**At3g08960 ARM repeat superfamily protein in Arabidopsis thaliana [AT3G08960]**

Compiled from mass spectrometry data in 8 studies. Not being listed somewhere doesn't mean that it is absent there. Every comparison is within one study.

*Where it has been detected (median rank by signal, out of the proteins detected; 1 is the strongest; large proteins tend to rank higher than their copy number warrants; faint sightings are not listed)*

- seed — no. 3000 of 7800 (1 study)
- mature pollen — no. 2300 of 3700 (1 study)
- whole plant — no. 2900 of 4300 (2 studies, 2300 to 3400)
- root — no. 3800 of 7100 (2 studies, 2600 to 5000)
- seedling — no. 3600 of 6100 (1 study)

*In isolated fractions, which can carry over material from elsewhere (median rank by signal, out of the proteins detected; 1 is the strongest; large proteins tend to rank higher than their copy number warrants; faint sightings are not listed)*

- seed, polysomes — no. 1000 of 6400 (1 study)

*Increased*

- carbon starvation vs control with carbon, in atg7 knockout — Arabidopsis thaliana plants — 1.7x (n=4)